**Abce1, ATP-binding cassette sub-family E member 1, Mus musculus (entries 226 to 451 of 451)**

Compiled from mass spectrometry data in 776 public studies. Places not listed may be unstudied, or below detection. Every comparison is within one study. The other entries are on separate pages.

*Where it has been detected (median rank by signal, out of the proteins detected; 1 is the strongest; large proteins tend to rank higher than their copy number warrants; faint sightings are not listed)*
- left ventricle; #1300 of 4900 (4 studies, 900 to 1700)
- intestine; #1400 of 6000 (4 studies, 510 to 3300)
- MII oocytes; #1300 of 5200 (3 studies, 1200 to 1600)
- sciatic nerve; #1400 of 5500 (6 studies, 860 to 2300)
- tear fluid; #620 of 1100 (1 study)
- ventral tegmental area; #1100 of 3200 (1 study)
- inhibitory forebrain neurons; #1200 of 3800 (1 study)
- cortico-hippocampal neurons; #1200 of 3800 (1 study)
- calvaria; #1300 of 4600 (1 study)
- tibialis anterior muscle; #860 of 2000 (3 studies, 590 to 1200)
- gonadal white adipocytes; #1700 of 7600 (1 study)
- lymph node fibroblastic reticular cells; #1000 of 2800 (1 study)
- subcutaneous white adipose tissue; #1500 of 6100 (3 studies, 1300 to 2500)
- microglia; #1500 of 5600 (10 studies, middle half 1200 to 1900)
- neural retina; #1600 of 6200 (2 studies, 1400 to 1800)
- morula; #800 of 1600 (3 studies, 760 to 1100)
- bone marrow neutrophils; #1300 of 4000 (3 studies, 780 to 1900)
- epididymal white adipose tissue; #1400 of 4800 (5 studies, 920 to 2500)
- brain; #1400 of 5100 (41 studies, middle half 1200 to 1900)
- skin; #1100 of 2700 (3 studies, 1000 to 1700)
- splenic CD4+ T cells; #850 of 1700 (1 study)
- prostate; #1100 of 3100 (2 studies, 1100 to 1200)
- soleus muscle; #1400 of 4500 (6 studies, 690 to 1900)
- pelvis; #1600 of 6100 (1 study)
- heart; #1300 of 3800 (30 studies, middle half 970 to 1500)
- forearm bone; #1700 of 6400 (1 study)
- LSK hematopoietic stem and progenitor cells; #810 of 1500 (1 study)
- gastrocnemius muscle; #1200 of 3100 (6 studies, 900 to 1300)
- intestinal crypt (Paneth cell-enriched); #660 of 1000 (1 study)
- reprogrammed hepatocytes; #1300 of 3800 (1 study)
- peripheral nerve; #1100 of 2900 (1 study)
- heart infarct border zone; #1200 of 2900 (1 study)
- C2C12 myotubes; #1300 of 3700 (4 studies, 660 to 1600)
- femur; #1700 of 6200 (1 study)
- bone marrow-derived macrophages (Mus musculus with Mycobacterium avium); #1000 of 2100 (1 study)
- saliva; #1100 of 2700 (1 study)
- colon absorptive progenitor cells; #890 of 1600 (1 study)
- blood basophils; #1300 of 3700 (1 study)
- full-grown oocytes; #1400 of 3800 (2 studies, 1300 to 1400)
- hypothalamus; #1800 of 6200 (6 studies, 1400 to 3200)
- muscle stem cells; #1700 of 5900 (2 studies, 1100 to 2300)
- bone marrow-derived dendritic cells; #1200 of 2900 (2 studies, 1200 to 1300)
- colon secretory progenitor cells; #780 of 1100 (1 study)
- rectus femoris muscle; #1200 of 2700 (1 study)
- oocytes; #1400 of 3700 (3 studies, 640 to 1500)
- striatum; #1800 of 5700 (7 studies, 1000 to 2700)
- hippocampus; #1600 of 4500 (36 studies, middle half 1400 to 1900)
- bone marrow-derived dendritic cells (Mus musculus with Murine coronavirus); #1200 of 2600 (1 study)
- kidney tubules; #1900 of 6100 (2 studies, 1700 to 2100)
- muscle-tendon junction; #1400 of 3400 (1 study)
- oocytes and preimplantation embryos; #1300 of 2600 (1 study)
- quadriceps muscle; #1400 of 3100 (3 studies, 550 to 1800)
- 2-cell embryo; #1200 of 2200 (1 study)
- primary hepatocytes; #1800 of 4900 (2 studies, 1000 to 2500)
- small intestine epithelium; #1600 of 4200 (2 studies, 1500 to 1800)
- subcutaneous adipose tissue; #2000 of 6200 (2 studies, 1700 to 2300)
- cerebellum; #1900 of 5500 (9 studies, middle half 1600 to 2500)
- spinal cord; #1500 of 3400 (4 studies, 1000 to 1900)
- cortical GFP-negative cells; #1700 of 3900 (2 studies, 1500 to 1800)
- macrophages; #2000 of 5500 (2 studies, 1300 to 2600)
- corpus callosum; #1900 of 5100 (2 studies)
- cortex; #2000 of 5400 (2 studies, 1900 to 2000)
- visceral adipose tissue; #2100 of 6300 (2 studies, 1600 to 2700)
- colon enterocytes; #1000 of 1500 (1 study)
- brainstem; #1900 of 5000 (2 studies, 1200 to 2600)
- mixed forebrain culture; #1600 of 3300 (1 study)
- intestinal epithelial cells; #2300 of 7300 (1 study)
- lung neutrophils; #1700 of 4000 (2 studies, 1600 to 1800)
- hippocampal CA pyramidal cell layer; #1700 of 3800 (1 study)
- tendon; #1700 of 3600 (1 study)
- cecal submucosal edema; #1300 of 2100 (1 study)
- glomerulus; #1900 of 4200 (5 studies, 980 to 3000)
- olfactory bulb; #2100 of 5200 (2 studies, 1900 to 2400)
- synovial fluid cells; #1700 of 3100 (1 study)
- aorta; #2000 of 4400 (3 studies, 1400 to 2300)
- sperm; #2000 of 4600 (2 studies, 1900 to 2100)
- kidney (Mus musculus with Mouse kidney parvovirus); #1400 of 2100 (1 study)
- forebrain excitatory neurons; #2100 of 4700 (1 study)
- 1-cell embryo; #1500 of 2500 (1 study)
- nucleus accumbens; #2200 of 5400 (1 study)
- kidney abscess (Mus musculus with Staphylococcus aureus); #1400 of 2100 (1 study)
- cerebrospinal fluid; #1600 of 2800 (1 study)
- retina; #2100 of 4500 (10 studies, middle half 1900 to 2300)
- brain endothelial cells; #2100 of 4300 (5 studies, 1100 to 2300)
- astrocytes; #2600 of 6800 (2 studies, 2400 to 2900)
- dentate gyrus; #2000 of 3800 (2 studies, 1500 to 2500)
- Hoxb8-derived neutrophils; #2100 of 3900 (1 study)
- frontal cortex; #2500 of 5400 (2 studies, 2400 to 2700)
- dentate gyrus granule cell layer; #2100 of 3700 (1 study)
- liver-recruited macrophages; #2400 of 4600 (1 study)
- blood myeloid cells; #2800 of 6000 (1 study)
- intestinal crypts; #2200 of 3800 (2 studies, 1800 to 2700)
- circle of Willis; #2300 of 4000 (1 study)

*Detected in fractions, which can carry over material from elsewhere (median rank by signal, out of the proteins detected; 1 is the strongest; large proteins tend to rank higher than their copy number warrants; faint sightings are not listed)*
- T-cell blasts, exosomes; #33 of 3500 (1 study)
- brain endothelial cells, extracellular vesicles; #48 of 4900 (1 study)
- embryonic stem cells, ribosome-associated proteins; #58 of 730 (1 study)
- embryonic stem cells, ribosome pellet; #84 of 730 (1 study)
- J774 macrophages, light membranes; #200 of 3100 (1 study)
- embryonic stem cells, cytosol; #220 of 3300 (1 study)
- MH-S cells, extracellular vesicles; #260 of 4300 (1 study)
- macrophages, ribosomes; #150 of 1400 (1 study)
- testis, 80S ribosomes; #150 of 1400 (1 study)
- embryonic tissues, ribosomes; #110 of 570 (1 study)
- T-cell blasts, T-cell immunological synaptosomes; #270 of 3300 (1 study)
- blood plasma, extracellular vesicles; #200 of 1500 (1 study)
- stem cells, chromatin; #350 of 4300 (1 study)
- gastrocnemius muscle, soluble fraction; #390 of 4300 (1 study)
- mesothelial cells, cytosol; #450 of 4200 (1 study)
- cortical neurons, membranes; #320 of 1900 (1 study)
- embryonic stem cells, nuclear extract; #490 of 3200 (2 studies, 270 to 720)
- hepatic stellate cells, cytosol; #480 of 3100 (1 study)
- epiblast stem cells, chromatin; #550 of 4000 (1 study)
- heart, decellularized extracellular matrix; #450 of 2600 (1 study)
- embryonic stem cells, nucleus; #570 of 4200 (3 studies, 410 to 660)
- liver, post-nuclear supernatant; #550 of 3800 (1 study)
- bone marrow, cytoplasm; #770 of 7300 (1 study)
- 4T1 cells, extracellular vesicles; #310 of 1100 (1 study)
- SCLC cells, extracellular vesicles; #440 of 2300 (1 study)
- B16-F10 cells, protein aggregates; #340 of 1400 (1 study)
- pluripotent stem cells, chromatin; #700 of 5600 (1 study)
- small intestinal epithelial cells, cytosol; #660 of 4900 (1 study)
- frontal cortex, synaptosomes; #560 of 3000 (1 study)
- embryonic fibroblasts, membranes; #630 of 3700 (1 study)
- embryonic fibroblasts, chromatin gradient fraction 2; #460 of 1900 (1 study)
- liver, extracellular matrix; #550 of 2800 (1 study)
- E0771 LM2 cells, plasma membrane; #610 of 3300 (1 study)
- pancreas, soluble fraction; #670 of 4000 (1 study)
- embryonic stem cells, mitotic chromosomes; #590 of 3100 (1 study)
- dermal microvascular endothelial cells, extracellular vesicles; #690 of 3300 (1 study)
- skeletal muscle, soluble fraction; #680 of 3100 (1 study)
- C2C12 cells, cytoplasm; #1000 of 6900 (1 study)
- iKras PDAC cells, OOPS organic phase; #650 of 2800 (1 study)
- RAW264.7 cells, phagosomes; #660 of 2800 (1 study)
- embryonic stem cells, chromatin; #740 of 3500 (4 studies, 740 to 1300)
- primary myoblasts, cytoplasm; #800 of 3800 (1 study)
- embryonic fibroblasts, cytoplasm; #580 of 2000 (1 study)
- liver, cytoplasm; #1100 of 6600 (1 study)
- astrocytes, culture medium; #760 of 3400 (1 study)
- 9091 pancreatic cancer cells, culture medium; #680 of 2700 (1 study)
- intestinal organoids, mitochondria; #680 of 2700 (1 study)
- mesothelial cells, membranes; #1000 of 6000 (1 study)
- induced regulatory T cells, cell surface; #680 of 2400 (1 study)
- cortical neuron soma, soma; #1100 of 5800 (1 study)
- early differentiated embryonic stem cells, chromatin; #990 of 4200 (1 study)
- cerebral cortex, synaptoneurosomes; #1400 of 8600 (1 study)
- brown adipose tissue, mitochondria; #1000 of 4300 (1 study)
- liver, membranes; #1000 of 3500 (1 study)
- heart left ventricle, soluble fraction; #1100 of 3800 (1 study)
- cortical neuron neurites, neurites; #1200 of 4500 (1 study)
- hepatic stellate cells, membranes; #1100 of 3900 (1 study)
- hippocampus, cytosol; #1800 of 7800 (1 study)
- bone marrow, membranes; #1800 of 8500 (1 study)
- heart, membranes; #1400 of 4900 (1 study)
- cerebral cortex, cytosol; #1900 of 8200 (1 study)
- small intestinal epithelial cells, membranes; #1700 of 6400 (1 study)
- brain microvessels, microvascular fragments; #2200 of 9100 (1 study)

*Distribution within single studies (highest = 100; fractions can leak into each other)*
- blastocyst 100, morula 15, 8-cell embryo 8, germinal vesicle oocytes 6, down to 4-cell embryo 4
- liver 100, kidney 52, brain 47
- thymus 100, spleen 71, lung 21, kidney 4
- blastocyst 100, morula 71, 8-cell embryo 60, 4-cell embryo 46, down to MII oocytes 38
- BV-2 cells 100, cultured microglia 52, microglia 33
- liver 100, kidney 58, brain 46
- bone marrow 100, skeletal muscle 98, spleen 89, liver 83, down to brain 43
- paw skin 100, dorsal root ganglion 63, sciatic nerve 62, dorsal spinal cord 50
- fractions of neural stem cells: cytosol 100, whole 53, nucleus 10
- fractions of 4T1 cells: large extracellular vesicles 100, small extracellular vesicles 80, blebbisomes 63, 2800 g pellet 41, down to motile vesicles 11

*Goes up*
- LPS + IL-4 stimulation vs naive — primary B cells from mouse lymph nodes, activated in culture — 2.3x (n=3)
- activated vs naive — primary B cells from mouse lymph nodes — 1.9x (n=3)
- LPS and IL-4 (24 h) vs naive — CD19+ B cells sorted from lymph nodes of adult C57BL/6 mice — 1.9x (n=3)
- TLR9 ligand added vs none, in wild-type B cells stimulated with anti-IgM and anti-CD40 — splenic CD23+ B cells from mice, purified and stimulated in vitro — 1.4x (n=4)
- TLR9 ligand added vs none, in Rock1 knockout B cells stimulated with anti-IgM and anti-CD40 — splenic CD23+ B cells from mice, purified and stimulated in vitro — 1.4x (n=4)
- anti-CD40 (40 h) vs naive — B cells purified from lymph nodes of adult C57BL/6 mice — 1.5x (n=3)
- anti-IgM (40 h) vs naive — B cells purified from lymph nodes of adult C57BL/6 mice — 2x (n=3)
- anti-IgM + anti-CD40 (40 h) vs naive — B cells purified from lymph nodes of adult C57BL/6 mice — 2.2x (n=3)
- anti-IgM + anti-CD40 + IL-4 (40 h) vs naive — B cells purified from lymph nodes of adult C57BL/6 mice — 2.1x (n=3)
- anti-IgM + IL-4 (40 h) vs naive — B cells purified from lymph nodes of adult C57BL/6 mice — 1.9x (n=3)
- blastocyst vs full-grown oocyte — blastocysts from C57BL/6J female x PWK/PhJ male mice, cultured in vitro from 8-cell embryos vs full-grown oocytes of C57BL/6J female mice — 3.2x (n=2)
- Compound 27 Elovl1 inhibitor (7 days) vs vehicle — membrane fraction of bone marrow cells from INR leukemic mice co-cultured with bone marrow endothelial cells — 1.8x (n=3)
- Igf2 GGCT motif deletion vs wild type — C2C12 mouse myoblast cell lysates — 2x
- CD3/CD28 stimulation for 48 h vs not stimulated, Foxk1 knockout — CD8+ T cells from wild-type mice — 1.7x (n=4)
- DSS colitis day 80 vs healthy — decellularized extracellular matrix of colon from mice — 1.7x (n=5)
- Citrobacter rodentium infection (14 days) vs uninfected, in epithelial Dhps-deleted mice — isolated colonic epithelial cells of mice — 2.1x (n=3)
- wild-type C. rodentium-attached cells (6 dpi) vs uninfected — EpCAM+ colonic epithelial cells sorted from distal colon of C57BL/6 mice — 1.4x (n=3)
- CRM12 C. rodentium-attached cells (6 dpi) vs uninfected — EpCAM+ colonic epithelial cells sorted from distal colon of C57BL/6 mice — 1.3x (n=3)
- day 3 vs day 0 of reprogramming, wild-type — mouse embryonic fibroblasts and early iPSC colonies during reprogramming with Yamanaka factors — 1.9x (n=3)
- day 3 vs day 0 of reprogramming, CYLD-deficient — mouse embryonic fibroblasts and early iPSC colonies during reprogramming with Yamanaka factors — 2.3x (n=3)
- RAPIDASH eluate vs sucrose cushion pellet — ribosome-associated proteins enriched by RAPIDASH from mouse E14 embryonic stem cells vs ribosome-containing sucrose cushion pellet from mouse E14 embryonic stem cells — 1.3x (n=3)
- Bud23 knockout (Mck-Cre) vs Cre-negative littermate control — hearts of 26-day-old Bud23 fl/fl mice — 1.6x (n=3)
- 4F mini-oocytes (day 21) vs in vivo fully grown oocytes — oocyte-like cells (mini-oocytes) induced in culture from mouse embryonic stem cells vs fully grown oocytes collected from ovaries of mice — 1.6x (n=3)
- 24 h activation with anti-CD3/CD28 vs resting, young mice — naive CD4+ T cells purified from spleens of mice — 1.6x (n=3)
- 24 h 2D culture of primary hepatocytes vs whole liver — primary hepatocytes isolated from liver of adult male C57BL/6NTac mice and 2D-cultured vs liver of adult male C57BL/6NTac mice — 2x (n=8)
- DMXAA (4 h) vs DMSO — serum-free conditioned medium of mouse RAW264.7 macrophage cells — 2.8x (n=3)

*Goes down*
- trametinib plus nintedanib (7 days) vs untreated — secreted proteins in concentrated culture supernatant of mouse 9091 pancreatic cancer cells — 1.9x (n=3)
- quizartinib (24 h) vs untreated — mouse Ba/F3 cells expressing FLT3-ITD with the insertion in the juxtamembrane domain — 2.5x (n=4)
- 12 weeks high-fat diet vs chow diet, in wild type — brown adipose tissue of mice — 1.4x (n=4)
- 24 h starvation vs untreated — cultured Kras-driven mouse cancer cells (PMXS vector control line) — 1.4x (n=3)
- ZNG1 mutant vs wild type, both with Beng50 — cultured mouse cells with mutant ZNG1 vs cultured mouse cells with wild-type ZNG1 — 1.6x (n=4)
- CYLD-deficient vs wild-type, day 3 of reprogramming — mouse embryonic fibroblasts and early iPSC colonies during reprogramming with Yamanaka factors — 1.6x (n=3)
- CYLD-deficient vs wild-type, day 4 of reprogramming — mouse embryonic fibroblasts and early iPSC colonies during reprogramming with Yamanaka factors — 1.6x (n=3)
- COX10 knockout vs wild type — gastrocnemius muscle of adult male mice — 1.6x (n=3)
- day 4 neutrophils vs day 0 progenitors, control cells — neutrophils differentiated from mouse Hoxb8 cells for 4 days vs mouse Hoxb8 cell-derived progenitors, before differentiation — 2.5x (n=3)
- Kras G12D induction (doxycycline 24 h) vs uninduced — RNA-crosslinked protein interface fraction (OOPS) of mouse iKras pancreatic ductal adenocarcinoma cells — 1.6x (n=6)
- high-fat diet-induced obesity vs chow-fed control — inguinal white adipose tissue of adult male C57BL/6J mice — 1.8x (n=5)
- DEN-induced tumor vs saline-treated liver — mitochondria isolated from liver of adult C3H/HeJ mice — 2.5x (n=8)
- valinomycin vs vehicle — mouse NIH-3T3 fibroblasts — 1.6x (n=3)
- valinomycin with oleic acid vs valinomycin alone — mouse NIH-3T3 fibroblasts — 1.6x (n=3)
- postnatal day 5 vs day 2 — oocytes isolated from mouse ovaries — 1.9x (n=6)

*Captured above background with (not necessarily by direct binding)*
- TurboID-expressing cells vs untransduced cells, both with biotin and PBS — streptavidin pull-downs of biotinylated proteins from BV-2 mouse microglia expressing TurboID alone vs streptavidin pull-downs of biotinylated proteins from untransduced BV-2 mouse microglia — quantified only in TurboID PBS (n=3)
- BirA*-Roquin-1 pull-down vs BirA* alone — streptavidin pull-downs of BirA*-fusion proximity labeling in mouse embryonic fibroblasts (MEFs) — 2.4x (n=4)
- FLAG-Eif4a2 PTC pull-down vs empty FLAG vector — anti-FLAG pull-downs from Eif4a2-knockout mouse embryonic stem cells — 2.2x (n=3)
- anti-ARGLU1 pull-down vs IgG, both dexamethasone-treated — RIME antibody pull-downs from mouse Neuro-2a cells — 11x (n=2)
- APEX2-CCNF biotinylation with biotin-phenol vs without biotin-phenol — streptavidin pull-downs from mouse N2a cells stably expressing myc-APEX2-CCNF — 2.2x (n=3)

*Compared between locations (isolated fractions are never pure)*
- MoVes vs small EVs — extracellular vesicles from mouse 4T1 breast cancer cells — 6.4x lower (n=3)
- MoVes vs large EVs — extracellular vesicles from mouse 4T1 breast cancer cells — 10x lower (n=3)
- kidney vs liver, ZT4 — Mus musculus nuclear extract — 1.7x lower (n=3)
- liver vs brain — Mus musculus — 2.1x higher (n=2)
- lung vs kidney — Mus musculus — 4.7x higher (n=3)
- nucleus vs whole cell input — mouse neural stem cells — 5.4x lower (n=4)
- nucleus vs cytosol — mouse neural stem cells — 10x lower (n=4)
- preCFU-E vs preMegE, both wild type — Mus musculus — 1.5x higher (n=3)
- outer nuclear layer vs photoreceptor segments, in control mice — Mus musculus — 1.6x lower (n=6)
- epithelial cell-enriched fraction vs whole jejunum tissue — Mus musculus — 1.9x lower (n=9)
- exosomes vs parental cell lysate — Mus musculus T-cell blasts — 5.5x lower (n=3)
- TIS vs parental cell lysate — Mus musculus T-cell blasts — 3.3x lower (n=3)
- exosomes vs parental cell lysate — Mus musculus T-cell blasts — 21x higher (n=3)